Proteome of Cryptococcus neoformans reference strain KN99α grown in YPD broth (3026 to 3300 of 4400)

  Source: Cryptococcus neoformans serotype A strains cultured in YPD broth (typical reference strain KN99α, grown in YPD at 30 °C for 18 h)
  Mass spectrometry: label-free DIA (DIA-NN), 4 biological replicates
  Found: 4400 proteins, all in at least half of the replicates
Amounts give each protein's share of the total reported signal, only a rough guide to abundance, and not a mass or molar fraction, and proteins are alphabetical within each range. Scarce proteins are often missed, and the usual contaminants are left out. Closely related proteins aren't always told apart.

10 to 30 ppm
Symbol	Name
AFR2	ABC multidrug transporter AFR2
CML1	Calmodulin-like protein 1
CNAG_00018	Zn(2)-C6 fungal-type domain-containing protein
CNAG_00047	Protein-serine/threonine kinase
CNAG_00082	Cytosolic Fe-S cluster assembly factor CFD1
CNAG_00083	Spindle assembly checkpoint component MAD1
CNAG_00106	Two-component system sensor protein
CNAG_00142	NUC153 domain-containing protein
CNAG_00166	ATP-dependent RNA helicase DBP8
CNAG_00167	Peroxin/Ferlin domain-containing protein
CNAG_00185	EGF-like domain-containing protein
CNAG_00188	ER membrane protein complex subunit 4
CNAG_00193	GATA type zinc finger protein asd-4
CNAG_00236	8-amino-7-oxononanoate synthase
CNAG_00246	Uncharacterized protein
CNAG_00347	DEAH box polypeptide 36
CNAG_00351	Uncharacterized protein
CNAG_00360	Nuclear protein SNF4
CNAG_00582	Vacuolar transporter chaperone 1
CNAG_00643	Pentatricopeptide repeat domain-containing protein
CNAG_00652	Uncharacterized protein
CNAG_00712	Spp2/MOS2 G-patch domain-containing protein
CNAG_00720	DNA repair protein RAD51 homolog
CNAG_00739	Carnosine N-methyltransferase
CNAG_00777	CCR4-NOT transcriptional complex subunit CAF120
CNAG_00845	Establishment of cell polarity protein
CNAG_00926	Alpha-1,3/1,6-mannosyltransferase ALG2
CNAG_01006	RNA polymerase II elongation factor ELL N-terminal domain-containing protein
CNAG_01008	Metallo-beta-lactamase domain-containing protein
CNAG_01020	SH3 domain-containing protein
CNAG_01023	Cohesin complex subunit SCC1
CNAG_01051	Dynactin 1
CNAG_01078	Aldehyde dehydrogenase (NAD )
CNAG_01096	Uncharacterized protein
CNAG_01098	Pre-rRNA-processing protein
CNAG_01115	Golgi-body localization protein domain-containing protein
CNAG_01129	Terpene cyclase/mutase family member
CNAG_01165	sphingosine kinase
CNAG_01212	Guanosine-3',5'-bis(diphosphate) 3'-pyrophosphohydrolase MESH1
CNAG_01240	Fungal-type protein kinase domain-containing protein
CNAG_01282	GRIP domain-containing protein
CNAG_01310	Nucleolar protein
CNAG_01325	DASH complex subunit SPC19
CNAG_01408	PH and SEC7 domain-containing protein
CNAG_01418	F-box domain-containing protein
CNAG_01420	Amidohydrolase-related domain-containing protein
CNAG_01423	Gfd2/YDR514C-like C-terminal domain-containing protein
CNAG_01430	DASH complex subunit DUO1
CNAG_01436	Serine/threonine-protein phosphatase
CNAG_01443	Uncharacterized protein
CNAG_01469	CDP-diacylglycerol--serine O-phosphatidyltransferase
CNAG_01477	serine C-palmitoyltransferase
CNAG_01489	Maltose O-acetyltransferase
CNAG_01536	Myosin heavy chain
CNAG_01542	Taurine catabolism dioxygenase TauD
CNAG_01578	Zinc knuckle-domain-containing protein
CNAG_01630	Polyadenylation factor subunit 2
CNAG_01631	mRNA cap guanine-N7 methyltransferase
CNAG_01691	Uncharacterized protein
CNAG_01716	Bromo domain-containing protein
CNAG_01720	ESCRT-I complex subunit TSG101
CNAG_01809	U4/U6 small nuclear ribonucleoprotein PRP3
CNAG_01828	Compass component swd1
CNAG_01973	C2H2 zinc finger protein Zas1A
CNAG_02055	N-acetyltransferase domain-containing protein
CNAG_02059	CCR4-NOT complex subunit CAF16
CNAG_02065	Protein kinase domain-containing protein
CNAG_02086	Acyl-CoA-dependent ceramide synthase
CNAG_02118	Uncharacterized protein
CNAG_02157	Ataxin-10 homolog
CNAG_02165	Cytoplasmic protein
CNAG_02173	Transporter particle component
CNAG_02178	Conserved oligomeric Golgi complex subunit 3
CNAG_02179	Hemolysin
CNAG_02193	Kinetochore protein SPC25
CNAG_02198	Mitochondrial inner membrane protease ATP23
CNAG_02286	Cytoplasmic protein
CNAG_02308	DUF3074 domain-containing protein
CNAG_02332	Uncharacterized protein
CNAG_02386	N-acetyltransferase domain-containing protein
CNAG_02397	Uncharacterized protein
CNAG_02432	Uncharacterized protein
CNAG_02468	AP-3 complex subunit delta
CNAG_02505	Cardiolipin-specific phospholipase
CNAG_02520	DNA-directed RNA polymerase III subunit RPC4
CNAG_02563	DNA polymerase
CNAG_02576	Autophagy-related protein 16 domain-containing protein
CNAG_02578	Thyroid hormone receptor interactor 13
CNAG_02579	ARID domain-containing protein
CNAG_02581	SGNH hydrolase-type esterase domain-containing protein
CNAG_02589	BZIP domain-containing protein
CNAG_02699	Zinc-finger domain-containing protein
CNAG_02703	C3H1-type domain-containing protein
CNAG_02744	Fungal-type protein kinase domain-containing protein
CNAG_02783	HIG1 domain-containing protein
CNAG_02844	CDP-diacylglycerol--glycerol-3-phosphate 3-phosphatidyltransferase
CNAG_02875	Uncharacterized protein
CNAG_02912	Protein phosphatase 4 regulatory subunit 1
CNAG_02966	Carboxypeptidase
CNAG_02984	Sarcosine oxidase
CNAG_02985	Splicing factor YJU2
CNAG_02993	Solute carrier family 39 (Zinc transporter), member 7
CNAG_03067	hydroxymethylglutaryl-CoA lyase
CNAG_03103	Cullin 3
CNAG_03121	Mediator of RNA polymerase II transcription subunit 13
CNAG_03123	Uncharacterized protein
CNAG_03124	Periodic tryptophan protein 2
CNAG_03138	Ubiquitin-protein ligase
CNAG_03167	non-specific serine/threonine protein kinase
CNAG_03173	DNA damage-binding protein 1
CNAG_03182	U4/U6.U5 tri-snRNP-associated protein 3
CNAG_03183	Nuclear protein
CNAG_03222	RNA lariat debranching enzyme
CNAG_03273	Transcription initiation factor TFIID subunit 2
CNAG_03314	YTH domain family 2
CNAG_03321	Vacuolar protein sorting-associated protein 9
CNAG_03336	Zn(2)-C6 fungal-type domain-containing protein
CNAG_03352	BolA protein
CNAG_03361	Metallo-beta-lactamase domain-containing protein
CNAG_03363	PRELI/MSF1 domain-containing protein
CNAG_03383	THUMP domain-containing protein
CNAG_03423	Transcription factor BYE1
CNAG_03425	Uncharacterized protein
CNAG_03440	Uncharacterized protein
CNAG_03442	Phosphatidylinositol glycan, class T
CNAG_03444	Prefoldin, alpha subunit
CNAG_03521	DNA-directed RNA polymerase subunit
CNAG_03556	Dimethylaniline monooxygenase
CNAG_03637	ATP-dependent DNA helicase II subunit 2
CNAG_03655	PH domain-containing protein
CNAG_03665	RNA helicase
CNAG_03670	non-specific serine/threonine protein kinase
CNAG_03700	TRIP4/RQT4 C2HC5-type zinc finger domain-containing protein
CNAG_03720	D-aminoacyl-tRNA deacylase
CNAG_03723	Actin-related protein 8
CNAG_03755	Uncharacterized protein
CNAG_03775	Golgi to plasma membrane transport-related protein
CNAG_03809	Uncharacterized protein
CNAG_03822	Tafazzin family protein
CNAG_03828	Aromatic amino acid aminotransferase I
CNAG_03862	BAG domain-containing protein
CNAG_03868	Nuclear speckle splicing regulatory protein 1 N-terminal domain-containing protein
CNAG_03878	Ribosome biogenesis protein NSA1
CNAG_03908	WD40 repeat-containing protein SMU1
CNAG_03949	4-nitrophenylphosphatase
CNAG_03952	Golgi apparatus membrane protein TVP15
CNAG_03964	Zinc knuckle family protein
CNAG_03976	BZIP domain-containing protein
CNAG_03979	GPN-loop GTPase 3
CNAG_03982	Uncharacterized protein
CNAG_03992	GTP-binding protein 1
CNAG_04041	Zn(2)-C6 fungal-type domain-containing protein
CNAG_04118	CMGC/CDK/CRK7 protein kinase
CNAG_04141	Vacuolar protein
CNAG_04166	Smad nuclear-interacting protein 1
CNAG_04177	COP9 signalosome complex subunit 7
CNAG_04193	Cbb3-type cytochrome c oxidase subunit CcoP N-terminal domain-containing protein
CNAG_04198	Uncharacterized protein
CNAG_04338	Cation diffusion facilitator 1
CNAG_04365	Ribosome biogenesis protein MAK21
CNAG_04368	CD2 antigen cytoplasmic tail-binding protein 2
CNAG_04406	Autophagy-related protein 27
CNAG_04440	Thiamine pyrophosphokinase
CNAG_04451	Ribonuclease P/MRP protein subunit POP1
CNAG_04458	DNA helicase
CNAG_04503	Uncharacterized protein
CNAG_04521	Oxidoreductase
CNAG_04529	Cytochrome c oxidase assembly protein COX16, mitochondrial
CNAG_04581	Protein YAE1
CNAG_04608	Signal peptidase complex catalytic subunit SEC11
CNAG_04636	Metacaspase-1
CNAG_04647	Glutathione synthetase
CNAG_04656	Arginyl-tRNA--protein transferase 1
CNAG_04669	Phosphatidate cytidylyltransferase, mitochondrial
CNAG_04688	Acyl-CoA dehydrogenase
CNAG_04699	Microfibrillar-associated protein 1
CNAG_04739	Cytochrome c oxidase assembly protein COX19
CNAG_04750	Pyridoxamine 5'-phosphate oxidase Alr4036 family FMN-binding domain-containing protein
CNAG_04764	Dihydrofolate reductase
CNAG_04791	Uncharacterized protein
CNAG_04795	Adenine nucleotide transporter
CNAG_04807	Zn(2)-C6 fungal-type domain-containing protein
CNAG_04926	Short-chain dehydrogenase
CNAG_04952	ADP-ribosylation factor 6
CNAG_04959	Syntaxin 16
CNAG_05036	Uncharacterized protein
CNAG_05138	glucan 1,3-beta-glucosidase
CNAG_05151	U3 small nucleolar RNA-associated protein 11
CNAG_05164	Splicing factor 3B subunit 4
CNAG_05166	Helicase SWR1
CNAG_05189	Uncharacterized protein
CNAG_05231	Nuclear protein
CNAG_05255	Zn(2)-C6 fungal-type domain-containing protein
CNAG_05267	NADH dehydrogenase (Ubiquinone) Fe-S protein 5
CNAG_05276	Histone deacetylase 1/2
CNAG_05282	Phospholipid-transporting ATPase
CNAG_05391	Centromere protein C
CNAG_05445	Smooth muscle cell associated protein-1 isoform 2
CNAG_05452	PH domain-containing protein
CNAG_05469	RING-type E3 ubiquitin transferase
CNAG_05541	Kinase regulator
CNAG_05546	ER membrane protein complex subunit 7 beta-sandwich domain-containing protein
CNAG_05588	START domain-containing protein
CNAG_05630	Protein IVY1
CNAG_05652	Cytoplasmic protein
CNAG_05718	Multidrug resistance protein fnx1
CNAG_05744	2-dehydropantoate 2-reductase
CNAG_05791	Protein Zds1 C-terminal domain-containing protein
CNAG_05816	WD40 repeat-like protein
CNAG_05846	Ubiquitin-conjugating enzyme E2 O
CNAG_05859	Uncharacterized protein
CNAG_05874	F-box domain-containing protein
CNAG_05901	Cyclin N-terminal domain-containing protein
CNAG_05979	Phosphoglycerate dehydrogenase
CNAG_05998	Rho family protein
CNAG_06001	Phosphomevalonate kinase
CNAG_06097	Zn(2)-C6 fungal-type domain-containing protein
CNAG_06131	DUF1740-domain-containing protein
CNAG_06178	Uncharacterized protein
CNAG_06185	Coiled-coil domain-containing protein 43
CNAG_06218	Amidase
CNAG_06317	Cation diffusion facilitator
CNAG_06336	glucan endo-1,3-beta-D-glucosidase
CNAG_06357	Probable RNA polymerase II nuclear localization protein SLC7A6OS
CNAG_06369	Geranylgeranyl transferase type-2 subunit alpha
CNAG_06417	AP complex subunit sigma
CNAG_06454	Serine/threonine-protein kinase RIO1
CNAG_06553	Association with the SNF1 complex (ASC) domain-containing protein
CNAG_06597	Transcriptional activator SPT8
CNAG_06599	DASH complex subunit ASK1
CNAG_06601	Amidohydrolase
CNAG_06604	CUE domain-containing protein
CNAG_06657	DinB-like domain-containing protein
CNAG_06661	MIT domain-containing protein
CNAG_06675	Vacuolar protein sorting-associated protein 8 central domain-containing protein
CNAG_06684	Pre-rRNA-processing protein IPI3
CNAG_06743	Uncharacterized protein
CNAG_06748	U3 small nucleolar RNA-associated protein 7
CNAG_06756	18S rRNA factor 2
CNAG_06766	U3 small nucleolar RNA-associated protein 14
CNAG_06769	Mitochondrial DNA polymerase catalytic subunit
CNAG_06819	Chromatin-remodeling ATPase INO80
CNAG_06824	Uncharacterized protein
CNAG_06825	Endoplasmic reticulum protein
CNAG_06828	Solute carrier family 36 (Proton-coupled amino acid transporter)
CNAG_06860	Structural maintenance of chromosomes protein 5
CNAG_06903	mRNA-decapping enzyme subunit 2
CNAG_06912	NAD(P)-binding domain-containing protein
CNAG_06922	Anon-23da protein
CNAG_06969	Magnesium-dependent phosphatase-1
CNAG_07338	N-acyl-phosphatidylethanolamine-hydrolyzing phospholipase D
CNAG_07341	Peroxisomal biogenesis factor 11
CNAG_07360	Mitotic checkpoint regulator, MAD2B-interacting-domain-containing protein
CNAG_07423	DUF1279 domain-containing protein
CNAG_07440	Nuclear distribution protein PAC1
CNAG_07453	Anaphase-promoting complex subunit 4 WD40 domain-containing protein
CNAG_07470	Phosphodiesterase
CNAG_07512	Uncharacterized protein
CNAG_07519	Major facilitator superfamily (MFS) profile domain-containing protein
CNAG_07530	TPR-like protein
CNAG_07532	Chromatin modification-related protein
CNAG_07539	Replication factor C subunit 1
CNAG_07560	BZIP domain-containing protein
CNAG_07639	Triacylglycerol lipase
CNAG_07674	Peptidase S9 prolyl oligopeptidase catalytic domain-containing protein
CNAG_07886	Uncharacterized protein
CNAG_07936	Beach-domain-containing protein
CNAG_08002	Vacuolar protein sorting-associated protein 54 C-terminal domain-containing protein
CRZ1	Transcriptional regulator CRZ1
EGC1	Glucosylceramidase
NCS2	Cytoplasmic tRNA 2-thiolation protein 2
NCS6	Cytoplasmic tRNA 2-thiolation protein 1
NOP7	Pescadillo homolog
TUR1	Transcription factor TUR1
USV101	C2H2 finger domain transcription factor USV101